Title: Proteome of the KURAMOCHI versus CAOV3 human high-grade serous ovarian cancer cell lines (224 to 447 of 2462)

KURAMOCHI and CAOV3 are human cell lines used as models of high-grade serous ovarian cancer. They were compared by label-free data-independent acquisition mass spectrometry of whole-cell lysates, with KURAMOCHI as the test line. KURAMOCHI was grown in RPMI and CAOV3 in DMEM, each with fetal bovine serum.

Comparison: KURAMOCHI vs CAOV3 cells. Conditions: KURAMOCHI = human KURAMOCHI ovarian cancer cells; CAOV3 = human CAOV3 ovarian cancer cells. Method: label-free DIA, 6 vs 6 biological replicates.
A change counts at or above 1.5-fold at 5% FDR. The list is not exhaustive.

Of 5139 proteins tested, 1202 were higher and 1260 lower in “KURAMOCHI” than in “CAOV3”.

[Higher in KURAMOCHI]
  SEC24D – Protein transport protein Sec24D; 6.2x, 6/6 agree
  TSC22D1 – TSC22 domain family protein 1; 6.2x, 6/6 agree
  GMDS – GDP-mannose 4,6 dehydratase; 6.2x, 6/6 agree
  ANKZF1 – tRNA endonuclease ANKZF1; 6.1x, 3/3 agree
  AIF1L – Allograft inflammatory factor 1-like; 6.1x, 6/6 agree
  FHL3 – Four and a half LIM domains protein 3; 6x, 6/6 agree
  PFAS – Phosphoribosylformylglycinamidine synthase; 5.9x, 6/6 agree
  NEK7 – Serine/threonine-protein kinase Nek7; 5.8x, 6/6 agree
  DNMBP – Dynamin-binding protein; 5.8x, 5/5 agree
  CPNE1 – Copine-1; 5.7x, 6/6 agree
  PRKD2 – Serine/threonine-protein kinase D2; 5.7x, 6/6 agree
  C8orf33 – UPF0488 protein C8orf33; 5.7x, 6/6 agree
  MYH10 – Myosin-10; 5.6x, 6/6 agree
  SPATS2L – SPATS2-like protein; 5.6x, 6/6 agree
  PDLIM5 – PDZ and LIM domain protein 5; 5.5x, 6/6 agree
  GSN – Gelsolin; 5.4x, 6/6 agree
  IFI44 – Interferon-induced protein 44; 5.4x, 6/6 agree
  RAP1GDS1 – Rap1 GTPase-GDP dissociation stimulator 1; 5.4x, 6/6 agree
  MGST3 – Glutathione S-transferase 3, mitochondrial; 5.4x, 6/6 agree
  GSTM4 – Glutathione S-transferase Mu 4; 5.4x, 6/6 agree
  CAPN2 – Calpain-2 catalytic subunit; 5.3x, 6/6 agree
  ZFP36L2 – mRNA decay activator protein ZFP36L2; 5.3x, 6/6 agree
  PLCG1 – 1-phosphatidylinositol 4,5-bisphosphate phosphodiesterase gamma-1; 5.3x, 6/6 agree
  SULT1A3/SULT1A4 – Sulfotransferase 1A3; 5.2x, 6/6 agree
  ZHX2 – Zinc fingers and homeoboxes protein 2; 5.2x, 6/6 agree
  NHERF2 – Na(+)/H(+) exchange regulatory cofactor NHE-RF2; 5.2x, 6/6 agree
  TATDN1 – Deoxyribonuclease TATDN1; 5.2x, 6/6 agree
  EPM2AIP1 – EPM2A-interacting protein 1; 5.1x, 6/6 agree
  NCAM1 – Neural cell adhesion molecule 1; 5.1x, 6/6 agree
  HSPG2 – Basement membrane-specific heparan sulfate proteoglycan core protein; 5.1x, 6/6 agree
  HADH – Hydroxyacyl-coenzyme A dehydrogenase, mitochondrial; 5x, 6/6 agree
  LAMA5 – Laminin subunit alpha-5; 5x, 6/6 agree
  RO60 – RNA-binding protein RO60; 5x, 6/6 agree
  ANXA1 – Annexin A1; 5x, 6/6 agree
  MYLK – Myosin light chain kinase, smooth muscle; 5x, 6/6 agree
  GSPT2 – Eukaryotic peptide chain release factor GTP-binding subunit ERF3B; 4.9x, 6/6 agree
  ABLIM1 – Actin-binding LIM protein 1; 4.9x, 6/6 agree
  TSC2 – Tuberin; 4.9x, 6/6 agree
  CEP43 – Centrosomal protein 43; 4.8x, 6/6 agree
  FLNC – Filamin-C; 4.8x, 6/6 agree
  VIM – Vimentin; 4.8x, 6/6 agree
  CENPF – Centromere protein F; 4.8x, 6/6 agree
  VASN – Vasorin; 4.8x, 6/6 agree
  SYNPO – Synaptopodin; 4.8x, 6/6 agree
  ANXA2 – Annexin A2; 4.7x, 6/6 agree
  SEC23A – Protein transport protein Sec23A; 4.7x, 6/6 agree
  ARHGAP29 – Rho GTPase-activating protein 29; 4.7x, 6/6 agree
  CNN3 – Calponin-3; 4.7x, 6/6 agree
  RCN3 – Reticulocalbin-3; 4.7x, 6/6 agree
  MID1 – E3 ubiquitin-protein ligase Midline-1; 4.6x, 6/6 agree
  LMNA – Prelamin-A/C; 4.6x, 6/6 agree
  SFXN2 – Sideroflexin-2; 4.6x, 6/6 agree
  S100A10 – Protein S100-A10; 4.5x, 6/6 agree
  GSTM1/GSTM2/GSTM4 – Glutathione S-transferase Mu 1; 4.5x, 6/6 agree
  PALM – Paralemmin-1; 4.4x, 6/6 agree
  ARSB – Arylsulfatase B; 4.4x, 6/6 agree
  OXR1 – Oxidation resistance protein 1; 4.3x, 6/6 agree

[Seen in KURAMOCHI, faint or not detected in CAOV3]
  IFT22 – Intraflagellar transport protein 22 homolog; 6/6 replicates
  SELENOM – Selenoprotein M; 6/6 replicates
  JPH2 – Junctophilin-2; 6/6 replicates
  EP300/CREBBP – Histone acetyltransferase p300; 5/6 replicates
  PALD1 – Paladin; 6/6 replicates
  DAB2 – Disabled homolog 2; 6/6 replicates
  SLFN5 – Schlafen family member 5; 5/6 replicates
  CLYBL – Citramalyl-CoA lyase, mitochondrial; 6/6 replicates
  ACOX3 – Peroxisomal acyl-coenzyme A oxidase 3; 6/6 replicates
  STRA6 – Receptor for retinol uptake STRA6; 6/6 replicates
  FITM2 – Acyl-coenzyme A diphosphatase FITM2; 5/6 replicates
  DSCC1 – Sister chromatid cohesion protein DCC1; 6/6 replicates
  NF1 – Neurofibromin; 6/6 replicates
  CPNE4 – Copine-4; 6/6 replicates
  PRORP – Mitochondrial ribonuclease P catalytic subunit; 6/6 replicates
  TGFB2 – Transforming growth factor beta-2 proprotein; 6/6 replicates
  EYA4 – Protein phosphatase EYA4; 6/6 replicates
  TBCEL – Tubulin-specific chaperone cofactor E-like protein; 6/6 replicates
  FARS2 – Phenylalanine--tRNA ligase, mitochondrial; 6/6 replicates
  COL4A1 – Collagen alpha-1(IV) chain; 5/6 replicates
  EEF2K – Eukaryotic elongation factor 2 kinase; 6/6 replicates
  RALGAPB – Ral GTPase-activating protein subunit beta; 6/6 replicates
  IFT172 – Intraflagellar transport protein 172 homolog; 6/6 replicates
  SMIM20 – Small integral membrane protein 20; 5/6 replicates
  POLR3D – DNA-directed RNA polymerase III subunit RPC4; 6/6 replicates
  UXT – Protein UXT; 6/6 replicates
  TRIM2 – Tripartite motif-containing protein 2; 6/6 replicates
  LBH – Protein LBH; 6/6 replicates
  LDB1 – LIM domain-binding protein 1; 6/6 replicates
  GNPDA2 – Glucosamine-6-phosphate deaminase 2; 5/6 replicates
  LRCH1 – Leucine-rich repeat and calponin homology domain-containing protein 1; 6/6 replicates
  GDPD5 – Glycerophosphodiester phosphodiesterase domain-containing protein 5; 6/6 replicates
  WT1 – Wilms tumor protein; 6/6 replicates
  FAM117B – Protein FAM117B; 5/6 replicates
  NAV1 – Neuron navigator 1; 6/6 replicates
  SAMD4A – Protein Smaug homolog 1; 5/6 replicates
  ERF – ETS domain-containing transcription factor ERF; 5/6 replicates
  RBPMS – RNA-binding protein with multiple splicing; 6/6 replicates
  SLIT2 – Slit homolog 2 protein; 6/6 replicates
  GGACT – Gamma-glutamylaminecyclotransferase; 5/6 replicates
  TBPL1 – TATA box-binding protein-like 1; 6/6 replicates
  TMEM201 – Transmembrane protein 201; 6/6 replicates
  CDK18 – Cyclin-dependent kinase 18; 6/6 replicates
  ERCC2 – General transcription and DNA repair factor IIH helicase subunit XPD; 5/6 replicates
  PRRC2B – Protein PRRC2B; 6/6 replicates
  TGS1 – Trimethylguanosine synthase; 6/6 replicates
  TAF5L – TAF5-like RNA polymerase II p300/CBP-associated factor-associated factor 65 kDa subunit 5L; 5/6 replicates
  NAXD – ATP-dependent (S)-NAD(P)H-hydrate dehydratase; 5/6 replicates
  CSPG4 – Chondroitin sulfate proteoglycan 4; 5/6 replicates
  CBX2 – Chromobox protein homolog 2; 5/6 replicates
  RFTN1 – Raftlin; 5/6 replicates
  SYNJ2 – Synaptojanin-2; 6/6 replicates
  ANK2 – Ankyrin-2; 5/6 replicates
  SSBP3 – Single-stranded DNA-binding protein 3; 6/6 replicates
  BCAP29 – B-cell receptor-associated protein 29; 6/6 replicates
  ATM – Serine-protein kinase ATM; 6/6 replicates

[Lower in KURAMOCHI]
  DNASE2 – Deoxyribonuclease-2-alpha; 6.3x, 6/6 agree
  HINT2 – Adenosine 5'-monophosphoramidase HINT2; 6.3x, 6/6 agree
  SLC38A1 – Sodium-coupled neutral amino acid symporter 1; 6.2x, 5/5 agree
  TMED4 – Transmembrane emp24 domain-containing protein 4; 6.2x, 6/6 agree
  TRIM29 – Tripartite motif-containing protein 29; 6.2x, 3/3 agree
  WARS1 – Tryptophan--tRNA ligase, cytoplasmic; 6.1x, 6/6 agree
  SOWAHC – Ankyrin repeat domain-containing protein SOWAHC; 6.1x, 4/4 agree
  SLC25A17 – Peroxisomal membrane protein PMP34; 6x, 3/3 agree
  SCEL – Sciellin; 6x, 6/6 agree
  SLC26A2 – Sulfate transporter; 6x, 6/6 agree
  B2M – Beta-2-microglobulin; 5.9x, 6/6 agree
  MFGE8 – Lactadherin; 5.9x, 6/6 agree
  FAR1 – Fatty acyl-CoA reductase 1; 5.9x, 2/2 agree
  YBX3 – Y-box-binding protein 3; 5.9x, 6/6 agree
  KLHL22 – Kelch-like protein 22; 5.8x, 5/5 agree
  MAL2 – Protein MAL2; 5.8x, 6/6 agree
  LIPA – Lysosomal acid lipase/cholesteryl ester hydrolase; 5.8x, 6/6 agree
  FSD1 – Fibronectin type III and SPRY domain-containing protein 1; 5.7x, 5/5 agree
  FDFT1 – Squalene synthase; 5.7x, 6/6 agree
  CTH – Cystathionine gamma-lyase; 5.6x, 6/6 agree
  GPRC5C – G-protein coupled receptor family C group 5 member C; 5.5x, 2/2 agree
  ZDHHC20 – Palmitoyltransferase ZDHHC20; 5.4x, 2/2 agree
  FUCA1 – Tissue alpha-L-fucosidase; 5.4x, 6/6 agree
  SLC44A2 – Choline transporter-like protein 2; 5.3x, 5/5 agree
  RHOF – Rho-related GTP-binding protein RhoF; 5.1x, 3/3 agree
  STARD3NL – STARD3 N-terminal-like protein; 5.1x, 3/3 agree
  ASF1B – Histone chaperone ASF1B; 5.1x, 4/4 agree
  CDH3 – Cadherin-3; 4.8x, 3/3 agree
  P4HB – Protein disulfide-isomerase; 4.8x, 6/6 agree
  LAMA3 – Laminin subunit alpha-3; 4.8x, 3/3 agree
  SCPEP1 – Retinoid-inducible serine carboxypeptidase; 4.8x, 6/6 agree
  TMEM59 – Transmembrane protein 59; 4.8x, 6/6 agree
  MICAL3 – [F-actin]-monooxygenase MICAL3; 4.8x, 6/6 agree
  HMGA1 – High mobility group protein HMG-I/HMG-Y; 4.8x, 6/6 agree
  ATP6V0A2 – V-type proton ATPase 116 kDa subunit a 2; 4.7x, 5/5 agree
  HTATIP2 – Protein HTATIP2; 4.7x, 6/6 agree
  HPDL – 4-hydroxyphenylpyruvate dioxygenase-like protein; 4.7x, 6/6 agree
  STARD10 – START domain-containing protein 10; 4.6x, 2/2 agree
  TYMS – Thymidylate synthase; 4.6x, 6/6 agree
  LNPEP – Leucyl-cystinyl aminopeptidase; 4.6x, 6/6 agree
  RNF213 – E3 ubiquitin-protein ligase RNF213; 4.5x, 6/6 agree
  OCIAD2 – OCIA domain-containing protein 2; 4.5x, 6/6 agree
  FAM107B – Protein FAM107B; 4.5x, 6/6 agree
  IREB2 – Iron-responsive element-binding protein 2; 4.5x, 6/6 agree
  CPPED1 – Serine/threonine-protein phosphatase CPPED1; 4.5x, 4/4 agree
  PRKACA/PRKACB – cAMP-dependent protein kinase catalytic subunit alpha; 4.5x, 6/6 agree
  PRKACB – cAMP-dependent protein kinase catalytic subunit beta; 4.4x, 6/6 agree
  HSPA4L – Heat shock 70 kDa protein 4L; 4.4x, 6/6 agree
  ASPSCR1 – Tether containing UBX domain for GLUT4; 4.4x, 6/6 agree
  SPAG1 – Sperm-associated antigen 1; 4.4x, 3/3 agree
  PRIM1 – DNA primase small subunit; 4.4x, 2/2 agree
  SLC7A1 – High affinity cationic amino acid transporter 1; 4.4x, 6/6 agree
  DDX54 – ATP-dependent RNA helicase DDX54; 4.3x, 5/5 agree
  NPC1 – NPC intracellular cholesterol transporter 1; 4.3x, 6/6 agree
  DTD1 – D-aminoacyl-tRNA deacylase 1; 4.3x, 6/6 agree

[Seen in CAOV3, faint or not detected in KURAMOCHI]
  ELOVL7 – Very long chain fatty acid elongase 7; 6/6 replicates
  TGFB1 – Transforming growth factor beta-1 proprotein; 5/6 replicates
  ELMO3 – Engulfment and cell motility protein 3; 6/6 replicates
  BICC1 – Protein bicaudal C homolog 1; 5/6 replicates
  PHYH – Phytanoyl-CoA dioxygenase, peroxisomal; 6/6 replicates
  SGCE – Epsilon-sarcoglycan; 6/6 replicates
  GDAP1 – Ganglioside-induced differentiation-associated protein 1; 5/6 replicates
  ARMCX1 – Armadillo repeat-containing X-linked protein 1; 6/6 replicates
  TRADD – Tumor necrosis factor receptor type 1-associated DEATH domain protein; 5/6 replicates
  INA – Alpha-internexin; 6/6 replicates
  CAND2 – Cullin-associated NEDD8-dissociated protein 2; 6/6 replicates
  RAB3B – Ras-related protein Rab-3B; 6/6 replicates
  SLFN11 – Schlafen family member 11; 6/6 replicates
  GFPT2 – Glutamine--fructose-6-phosphate aminotransferase [isomerizing] 2; 5/6 replicates
  SRXN1 – Sulfiredoxin-1; 6/6 replicates
  EDIL3 – EGF-like repeat and discoidin I-like domain-containing protein 3; 6/6 replicates
  RIOK3 – Serine/threonine-protein kinase RIO3; 6/6 replicates
  AMIGO2 – Amphoterin-induced protein 2; 6/6 replicates
  CLN6 – Ceroid-lipofuscinosis neuronal protein 6; 5/6 replicates
  LTBR – Tumor necrosis factor receptor superfamily member 3; 6/6 replicates
  PRSS8 – Prostasin; 6/6 replicates
  TLCD4 – TLC domain-containing protein 4; 6/6 replicates
  P2RX4 – P2X purinoceptor 4; 6/6 replicates
  MET – Hepatocyte growth factor receptor; 6/6 replicates
  NCOA4 – Nuclear receptor coactivator 4; 6/6 replicates
  HMOX1 – Heme oxygenase 1; 6/6 replicates
  CEBPD – CCAAT/enhancer-binding protein delta; 6/6 replicates
  ACSS1 – Acetyl-coenzyme A synthetase 2-like, mitochondrial; 6/6 replicates
  SEPTIN5 – Septin-5; 6/6 replicates
  PLBD1 – Phospholipase B-like 1; 6/6 replicates
  ST3GAL4 – CMP-N-acetylneuraminate-beta-galactosamide-alpha-2,3-sialyltransferase 4; 5/6 replicates
  MACC1 – Metastasis-associated in colon cancer protein 1; 6/6 replicates
  TTC39C – Tetratricopeptide repeat protein 39C; 6/6 replicates
  PACSIN1 – Protein kinase C and casein kinase substrate in neurons protein 1; 6/6 replicates
  MPP1 – 55 kDa erythrocyte membrane protein; 5/6 replicates
  ARHGDIB – Rho GDP-dissociation inhibitor 2; 5/6 replicates
  LYPLAL1 – Lysophospholipase-like protein 1; 6/6 replicates
  FAS – Tumor necrosis factor receptor superfamily member 6; 6/6 replicates
  NUDT11 – Diphosphoinositol polyphosphate phosphohydrolase 3-beta; 6/6 replicates
  SLC15A4 – Solute carrier family 15 member 4; 6/6 replicates
  MAP3K9 – Mitogen-activated protein kinase kinase kinase 9; 6/6 replicates
  MPP7 – MAGUK p55 subfamily member 7; 6/6 replicates
  SGPP1 – Sphingosine-1-phosphate phosphatase 1; 6/6 replicates
  RBKS – Ribokinase; 5/6 replicates
  PIGG – GPI ethanolamine phosphate transferase 2, catalytic subunit; 6/6 replicates
  TRPM4 – Transient receptor potential cation channel subfamily M member 4; 6/6 replicates
  RETSAT – All-trans-retinol 13,14-reductase; 6/6 replicates
  MBOAT2 – Membrane-bound glycerophospholipid O-acyltransferase 2; 6/6 replicates
  SELENOS – Selenoprotein S; 6/6 replicates
  MAPK13 – Mitogen-activated protein kinase 13; 6/6 replicates
  SLC27A2 – Long-chain fatty acid transport protein 2; 5/6 replicates
  LGALS8 – Galectin-8; 6/6 replicates
  TDRKH – Tudor and KH domain-containing protein; 6/6 replicates
  CYGB – Cytoglobin; 6/6 replicates
  EDRF1 – Erythroid differentiation-related factor 1; 5/6 replicates
  ANKRD52 – Serine/threonine-protein phosphatase 6 regulatory ankyrin repeat subunit C; 5/6 replicates